Protein Wnt-7b (Wnt7b), Mus musculus

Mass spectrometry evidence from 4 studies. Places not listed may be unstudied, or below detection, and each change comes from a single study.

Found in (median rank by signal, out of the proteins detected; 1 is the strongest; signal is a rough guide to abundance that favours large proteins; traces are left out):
• cortical neurons — #3800 of 6600 (2 studies, 2000 to 5700)
• primary neurons — #4900 of 9200 (1 study)

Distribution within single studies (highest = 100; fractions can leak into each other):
• fractions of 4T1 cells: small extracellular vesicles 100, motile vesicles 36, blebbisomes 25, 2800 g pellet 18, down to large extracellular vesicles 15

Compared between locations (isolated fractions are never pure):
• MoVes vs small EVs, in extracellular vesicles from mouse 4T1 breast cancer cells: 2.5-fold lower (n=3)